**LRATD1 Protein LRATD1 in Homo sapiens**

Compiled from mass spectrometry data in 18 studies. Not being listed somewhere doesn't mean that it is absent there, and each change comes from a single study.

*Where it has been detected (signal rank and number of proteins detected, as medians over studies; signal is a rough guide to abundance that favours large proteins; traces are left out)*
• skin organoid epidermis: no. 1200 of 7100 (1 study)
• ovarian tumor: no. 1800 of 8900 (1 study)
• organotypic epidermis: no. 2800 of 6700 (1 study)
• IMR-32 cells: no. 2000 of 3200 (1 study)
• GP2d cells: no. 3000 of 6200 (1 study)
• iPSC-derived retinal pigment epithelium: no. 4300 of 7600 (1 study)
• colon organoids: no. 4700 of 7400 (1 study)
• colon goblet cells: no. 4700 of 6800 (1 study)
• colorectal tumor: no. 6500 of 10000 (1 study)
• LS180 cells: no. 6900 of 11000 (1 study)

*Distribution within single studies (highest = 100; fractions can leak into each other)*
• SUM185PE cells 100, MDA-MB-468 cells 75, BT-549 cells 74, HCC1599 cells 70, down to HCC2157 cells 43

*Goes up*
• differentiated cells vs stem cells, in differentiated epithelial cells of human colon organoids grown in vitro vs stem cells of human colon organoids grown in vitro: 1.8x (n=3)
• day 21 of neuronal differentiation vs undifferentiated iPSCs, in human KOLF2.1J iPSCs differentiated into neurons in culture: quantified only in day 21 (n=5)
• squamous cell carcinoma vs adenocarcinoma, in early-stage non-small cell lung cancer tumours: 2.2x (n=32)
• large cell neuroendocrine carcinoma vs adenocarcinoma, in early-stage non-small cell lung cancer tumours: 2x (n=10)
• tamoxifen-resistant (TAMR) vs parental, both serum-starved and unstimulated, in human MCF7 breast cancer cells: quantified only in TAMR 0 min (n=3)
• IFN-γ (48 h) vs no IFN-γ, both with PTP4A1 siRNA, in human NCI-H1944 lung adenocarcinoma cells: 1.4x (n=3)

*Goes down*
• compound T (48 h) vs DMSO, in human NCI-H660 cells: 1.7x (n=3)
• 48 h after enzymatic dissociation vs undissociated monolayer, in human induced pluripotent stem cell-derived retinal pigment epithelium monolayers: 1.5x (n=3)
• Sertoli cell only syndrome vs obstructive azoospermia with normal spermatogenesis, in formalin-fixed paraffin-embedded testis biopsies from men with azoospermia: 1.9x (n=9)

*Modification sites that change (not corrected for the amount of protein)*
• S38 phosphorylation (Q96KN4): tamoxifen-resistant (TAMR) vs parental, both serum-starved and unstimulated, in human MCF7 breast cancer cells: 8.8x higher (n=3)
• S67 phosphorylation (Q96KN4): MRTX1257 (72 h) vs DMSO, in human NCI-H358 lung cancer cells: 1.7x higher (n=4)